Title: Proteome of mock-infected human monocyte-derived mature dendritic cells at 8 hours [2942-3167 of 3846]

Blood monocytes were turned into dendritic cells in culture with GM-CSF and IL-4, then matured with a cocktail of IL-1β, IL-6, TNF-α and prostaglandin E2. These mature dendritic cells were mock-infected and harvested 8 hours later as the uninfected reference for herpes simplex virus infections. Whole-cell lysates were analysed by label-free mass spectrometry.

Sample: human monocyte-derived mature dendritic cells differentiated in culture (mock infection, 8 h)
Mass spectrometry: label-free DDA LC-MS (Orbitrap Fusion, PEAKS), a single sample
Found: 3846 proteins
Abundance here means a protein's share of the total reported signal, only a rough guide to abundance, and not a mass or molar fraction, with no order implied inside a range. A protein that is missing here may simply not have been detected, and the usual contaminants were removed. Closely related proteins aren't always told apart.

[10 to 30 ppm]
AAAS, Aladin [Q9NRG9]
ABCB10, ATP-binding cassette sub-family B member 10, mitochondrial [Q9NRK6]
ABCD1, ATP-binding cassette sub-family D member 1 [P33897]
ACAD8, Isobutyryl-CoA dehydrogenase, mitochondrial [Q9UKU7]
ACSL5, Long-chain-fatty-acid--CoA ligase 5 [Q9ULC5]
AIFM2, Ferroptosis suppressor protein 1 [Q9BRQ8]
AMPD3, AMP deaminase 3 [Q01432]
ANKMY2, Ankyrin repeat and MYND domain-containing protein 2 [Q8IV38]
AP1S1, AP-1 complex subunit sigma-1A [H7C1E4]
APOD, Apolipoprotein D [P05090]
APOO, MICOS complex subunit [H7C1U8]
ARHGAP31, Rho GTPase-activating protein 31 [Q2M1Z3]
ARMC1, Armadillo repeat-containing protein 1 [Q9NVT9]
ASAP2, Arf-GAP with SH3 domain, ANK repeat and PH domain-containing protein 2 [O43150]
ASRGL1, Isoaspartyl peptidase/L-asparaginase [Q7L266]
ATL2, Atlastin-2 [Q8NHH9]
ATP2C1, Calcium-transporting ATPase type 2C member 1 [H0Y9V7]
ATP6V0A1, V-type proton ATPase 116 kDa subunit a 1 [Q93050]
BCLAF1, Bcl-2-associated transcription factor 1 [E9PK91]
BLTP3B, Bridge-like lipid transfer protein family member 3B [A0JNW5]
BMP2K, BMP-2-inducible protein kinase [Q9NSY1]
BPNT2, Golgi-resident adenosine 3',5'-bisphosphate 3'-phosphatase [Q9NX62]
BRAP, BRCA1-associated protein [Q7Z569]
BRD4, Bromodomain-containing protein 4 [O60885]
CALCRL, Calcitonin gene-related peptide type 1 receptor [Q16602]
CARD9, Caspase recruitment domain-containing protein 9 [Q9H257]
CARS2, Probable cysteine--tRNA ligase, mitochondrial [Q9HA77]
CASP9, Caspase-9 [Q5JRU2]
CC2D1B, Coiled-coil and C2 domain-containing protein 1B [H7C1U3]
CCDC28B, Coiled-coil domain-containing protein 28B [Q9BUN5]
CCZ1B, Vacuolar fusion protein CCZ1 homolog B [P86790]
CD2AP, CD2-associated protein [Q9Y5K6]
CDK9, Cyclin-dependent kinase 9 [P50750]
CDKN1B, Cyclin-dependent kinase inhibitor 1B [P46527]
CHCHD4, Mitochondrial intermembrane space import and assembly protein 40 [Q8N4Q1]
CIAO2B, Cytosolic iron-sulfur assembly component 2B [Q9Y3D0]
CIC, Protein capicua homolog [I3L2J0]
CLCN5, H(+)/Cl(-) exchange transporter 5 [P51795]
CMC1, COX assembly mitochondrial protein homolog [H7C3D8]
CNOT11, CCR4-NOT transcription complex subunit 11 [Q9UKZ1]
COG1, Conserved oligomeric Golgi complex subunit 1 [Q8WTW3]
COG4, Conserved oligomeric Golgi complex subunit 4 [A0A0A0MS45]
CPM, Carboxypeptidase M [P14384]
CPQ, Carboxypeptidase Q [Q9Y646]
CPSF2, Cleavage and polyadenylation specificity factor subunit 2 [Q9P2I0]
CPSF4, Cleavage and polyadenylation-specificity factor subunit 4 [C9JEV9]
CST7, Cystatin-F [O76096]
CTNNBL1, Beta-catenin-like protein 1 [Q8WYA6]
CTSA, Lysosomal protective protein [P10619]
DHX36, ATP-dependent DNA/RNA helicase DHX36 [Q9H2U1]
DHX38, Pre-mRNA-splicing factor ATP-dependent RNA helicase PRP16 [Q92620]
DOP1B, Protein DOP1B [Q9Y3R5]
DPEP3, Dipeptidase 3 [Q9H4B8]
DSP, Desmoplakin [P15924]
DUSP22, Dual specificity protein phosphatase 22 [Q9NRW4]
EBI3, Interleukin-27 subunit beta [Q14213]
EFL1, Elongation factor-like GTPase 1 [Q7Z2Z2]
EIF4E2, Eukaryotic translation initiation factor 4E type 2 [B9A044]
ELMSAN1, ELM2 and SANT domain-containing protein 1 [A0A1C7CYX1]
EPDR1, Mammalian ependymin-related protein 1 [Q9UM22]
EXOC2, Exocyst complex component 2 [Q96KP1]
EXOSC6, Exosome complex component MTR3 [Q5RKV6]
FAM114A2, Protein FAM114A2 [Q9NRY5]
FAM91A1, Protein FAM91A1 [Q658Y4]
FAS, Tumor necrosis factor receptor superfamily member 6 [P25445]
FNDC3B, Fibronectin type III domain-containing protein 3B [Q53EP0]
FYB1, FYN-binding protein 1 [O15117]
GCC2, GRIP and coiled-coil domain-containing protein 2 [Q8IWJ2]
GLYR1, Putative oxidoreductase GLYR1 [K7EMM8]
GMDS, GDP-mannose 4,6 dehydratase [O60547]
GON7, EKC/KEOPS complex subunit GON7 [Q9BXV9]
GPD1L, Glycerol-3-phosphate dehydrogenase 1-like protein [Q8N335]
GRWD1, Glutamate-rich WD repeat-containing protein 1 [Q9BQ67]
GTF2E1, General transcription factor IIE subunit 1 [P29083]
GTF2E2, Transcription initiation factor IIE subunit beta [P29084]
GTF2F1, General transcription factor IIF subunit 1 [P35269]
H1-2, Histone H1.2 [P16403]
HEATR3, HEAT repeat-containing protein 3 [Q7Z4Q2]
HIBCH, 3-hydroxyisobutyryl-CoA hydrolase, mitochondrial [Q6NVY1]
HTATSF1, 17S U2 SnRNP complex component HTATSF1 [O43719]
ILKAP, Integrin-linked kinase-associated serine/threonine phosphatase 2C [Q9H0C8]
IMPACT, Protein IMPACT [Q9P2X3]
IQSEC2, IQ motif and SEC7 domain-containing protein 2 [Q5JU85]
IRAK4, Interleukin-1 receptor-associated kinase 4 [Q9NWZ3]
ISYNA1, Inositol-3-phosphate synthase 1 [Q9NPH2]
ITGA4, Integrin alpha-4 [P13612]
KDM2B, Lysine-specific demethylase 2B [Q8NHM5]
KLC4, Kinesin light chain 4 [Q9NSK0]
LAIR1, Leukocyte-associated immunoglobulin-like receptor 1 [A0A0G2JNK8]
LANCL2, LanC-like protein 2 [Q9NS86]
LARP4, La-related protein 4 [Q71RC2]
LARP4B, La-related protein 4B [Q92615]
LCMT1, Leucine carboxyl methyltransferase 1 [Q9UIC8]
LRP1, Prolow-density lipoprotein receptor-related protein 1 [Q07954]
LRSAM1, E3 ubiquitin-protein ligase LRSAM1 [Q6UWE0]
MAP7D1, MAP7 domain-containing protein 1 [Q3KQU3]
MAPKBP1, Mitogen-activated protein kinase-binding protein 1 [O60336]
MCRIP1, HCG1818442 isoform CRA_a [I3L4Q0]
MIB1, E3 ubiquitin-protein ligase MIB1 [Q86YT6]
MPZL1, Myelin protein zero-like protein 1 [O95297]
MRPL14, Large ribosomal subunit protein uL14m [Q6P1L8]
MRPL23, Large ribosomal subunit protein uL23m [Q16540]
MRPL38, Large ribosomal subunit protein mL38 [Q96DV4]
MRPL41, Large ribosomal subunit protein mL41 [Q8IXM3]
MRPL53, Large ribosomal subunit protein mL53 [Q96EL3]
MRPS22, Small ribosomal subunit protein mS22 [P82650]
MRPS23, Small ribosomal subunit protein mS23 [Q9Y3D9]
MRPS27, Small ribosomal subunit protein mS27 [Q92552]
MRPS31, Small ribosomal subunit protein mS31 [Q92665]
MRPS34, Small ribosomal subunit protein mS34 [P82930]
MYL6B, Myosin light chain 6B [P14649]
NAIP, Baculoviral IAP repeat-containing protein 1 [A0A0G2JNC7]
NAV1, Neuron navigator 1 [Q8NEY1]
NBAS, NBAS subunit of NRZ tethering complex [A2RRP1]
NDUFAF2, NADH dehydrogenase [ubiquinone] 1 alpha subcomplex assembly factor 2 [Q8N183]
NELFB, Negative elongation factor B [Q8WX92]
NHLRC2, NHL repeat-containing protein 2 [Q8NBF2]
NOP2, 28S rRNA (cytosine(4447)-C(5))-methyltransferase [P46087]
NOP58, Nucleolar protein 58 [Q9Y2X3]
NPC1, NPC intracellular cholesterol transporter 1 [O15118]
NQO2, Ribosyldihydronicotinamide dehydrogenase [quinone] [Q5TD07]
NTMT1, N-terminal Xaa-Pro-Lys N-methyltransferase 1 [Q9BV86]
NUDCD3, NudC domain-containing protein 3 [Q8IVD9]
NUP98, Nuclear pore complex protein Nup98-Nup96 [P52948]
ORM1, Alpha-1-acid glycoprotein 1 [P02763]
OSBPL11, Oxysterol-binding protein-related protein 11 [Q9BXB4]
OSBPL9, Oxysterol-binding protein-related protein 9 [Q96SU4]
OTUD4, OTU domain-containing protein 4 [Q01804]
PATL1, Protein PAT1 homolog 1 [Q86TB9]
PCLO, Protein piccolo [Q9Y6V0]
PCM1, Pericentriolar material 1 protein [Q15154]
PDLIM2, PDZ and LIM domain protein 2 [Q96JY6]
PDP1, [Pyruvate dehydrogenase [acetyl-transferring]]-phosphatase 1, mitochondrial [Q9P0J1]
PELP1, Proline- glutamic acid- and leucine-rich protein 1 [C9JFV4]
PHACTR2, Phosphatase and actin regulator [J3KP75]
PHKA2, Phosphorylase b kinase regulatory subunit alpha, liver isoform [P46019]
PIK3CD, Phosphatidylinositol 4 5-bisphosphate 3-kinase catalytic subunit delta isoform [Q5SR50]
PITPNM1, Membrane-associated phosphatidylinositol transfer protein 1 [O00562]
PNKP, Bifunctional polynucleotide phosphatase/kinase [M0R3C8]
POGLUT3, Protein O-glucosyltransferase 3 [Q7Z4H8]
POLR2G, DNA-directed RNA polymerase II subunit RPB7 [P62487]
PON2, Serum paraoxonase/arylesterase 2 [J3QT77]
PRKAG1, 5'-AMP-activated protein kinase subunit gamma-1 [F8VYY9]
PTBP1, Polypyrimidine tract-binding protein 1 [A0A0U1RRM4]
PTCD3, Small ribosomal subunit protein mS39 [Q96EY7]
PTMA, Prothymosin alpha [P06454]
QTRT1, Queuine tRNA-ribosyltransferase catalytic subunit 1 [Q9BXR0]
RABEP1, Rab GTPase-binding effector protein 1 [Q15276]
RAF1, RAF proto-oncogene serine/threonine-protein kinase [P04049]
RASA2, Ras GTPase-activating protein 2 [Q15283]
RBM10, RNA-binding protein 10 [P98175]
RBM47, RNA-binding protein 47 [A0AV96]
RGS19, Regulator of G-protein signaling 19 [P49795]
RNF170, E3 ubiquitin-protein ligase RNF170 [Q96K19]
RUBCN, Run domain Beclin-1-interacting and cysteine-rich domain-containing protein [Q92622]
RUNX3, Runt-related transcription factor 3 [Q13761]
SAFB2, Scaffold attachment factor B2 [Q14151]
SCRN2, Secernin-2 [Q96FV2]
SCYL2, SCY1-like protein 2 [Q6P3W7]
SDC2, Syndecan-2 [E5RJB8]
SGSH, N-sulphoglucosamine sulphohydrolase [P51688]
SHC1, SHC-transforming protein 1 [P29353]
SHMT1, Serine hydroxymethyltransferase, cytosolic [P34896]
SMG1, Serine/threonine-protein kinase SMG1 [Q96Q15]
SNAP29, Synaptosomal-associated protein 29 [O95721]
SNX15, Sorting nexin-15 [Q9NRS6]
SNX29, Sorting nexin-29 [Q8TEQ0]
SPAG7, Sperm-associated antigen 7 [O75391]
STAG1, Cohesin subunit SA-1 [Q8WVM7]
STAMBP, STAM-binding protein [O95630]
STK11IP, Serine/threonine-protein kinase 11-interacting protein [Q8N1F8]
TAPBPL, Tapasin-related protein [Q9BX59]
TAPT1, Transmembrane anterior posterior transformation protein 1 homolog [Q6NXT6]
TBC1D1, TBC1 domain family member 1 [Q86TI0]
TBC1D22A, TBC1 domain family member 22A [A0A0A0MRY0]
TBC1D23, TBC1 domain family member 23 [Q9NUY8]
TBCD, Tubulin-specific chaperone D [Q9BTW9]
TBCEL, Tubulin-specific chaperone cofactor E-like protein [Q5QJ74]
TIMM17B, Mitochondrial import inner membrane translocase subunit Tim17-B [O60830]
TIMM44, Mitochondrial import inner membrane translocase subunit TIM44 [O43615]
TLE1, Transducin-like enhancer protein 1 [Q04724]
TLE3, Transducin-like enhancer protein 3 [H0YNT2]
TMEM192, Transmembrane protein 192 [Q8IY95]
TMEM55A, Type 2 phosphatidylinositol 4 5-bisphosphate 4-phosphatase [E5RIY0]
TMEM87B, Transmembrane protein 87B [Q96K49]
TMSB4X, Thymosin beta-4 [P62328]
TNIP2, TNFAIP3-interacting protein 2 [Q8NFZ5]
TNS3, Tensin-3 [Q68CZ2]
TRNT1, CCA tRNA nucleotidyltransferase 1, mitochondrial [Q96Q11]
TSNAX, Translin-associated protein X [Q99598]
TUBB2B, Tubulin beta-2B chain [Q9BVA1]
UBE2O, (E3-independent) E2 ubiquitin-conjugating enzyme [Q9C0C9]
UBLCP1, Ubiquitin-like domain-containing CTD phosphatase 1 [Q8WVY7]
UBR2, E3 ubiquitin-protein ligase UBR2 [Q8IWV8]
UNC79, Protein unc-79 homolog [G3V2U4]
USP11, Ubiquitin carboxyl-terminal hydrolase 11 [P51784]
USP47, Ubiquitin carboxyl-terminal hydrolase 47 [Q96K76]
VPS36, Vacuolar protein-sorting-associated protein 36 [Q86VN1]
VPS50, Syndetin [Q96JG6]
WAC, WW domain-containing adapter protein with coiled-coil [Q9BTA9]
WTAP, Pre-mRNA-splicing regulator WTAP [Q15007]
YLPM1, YLP motif-containing protein 1 [P49750]
ZDHHC13, Palmitoyltransferase ZDHHC13 [Q8IUH4]
ZFPL1, Zinc finger protein-like 1 [O95159]
ZFYVE1, Zinc finger FYVE domain-containing protein 1 [Q9HBF4]
ZFYVE16, Zinc finger FYVE domain-containing protein 16 [Q7Z3T8]
ZFYVE26, Zinc finger FYVE domain-containing protein 26 [Q68DK2]
ZNF638, Zinc finger protein 638 [Q14966]

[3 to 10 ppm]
B3GLCT, Beta-1,3-glucosyltransferase [Q6Y288]
CEP170, Centrosomal protein of 170 kDa [Q5SW79]
CLPTM1L, Cisplatin resistance related protein CRR9p isoform CRA_c [G5E9Z2]
COMMD5, COMM domain-containing protein 5 [Q9GZQ3]
ECE1, Endothelin-converting enzyme 1 [B4DKB2]
ELMOD2, ELMO domain-containing protein 2 [D6RBS5]
GCSAM, Germinal center-associated-signaling and motility protein [C9IY73]
JAK1, Tyrosine-protein kinase JAK1 [P23458]
MLYCD, Malonyl-CoA decarboxylase, mitochondrial [O95822]
MRPL15, Large ribosomal subunit protein uL15m [Q9P015]
NRBF2, Nuclear receptor-binding factor 2 [Q96F24]
RBBP5, Retinoblastoma-binding protein 5 [Q15291]
SKIC3, Superkiller complex protein 3 [Q6PGP7]
SLC1A5, Neutral amino acid transporter B(0) [Q15758]
TBC1D17, TBC1 domain family member 17 [Q9HA65]
TMEM165, Transmembrane protein 165 [V9GY93]
UBAP1, Ubiquitin-associated protein 1 [Q9NZ09]
ZNF687, Zinc finger protein 687 [F8WCX2]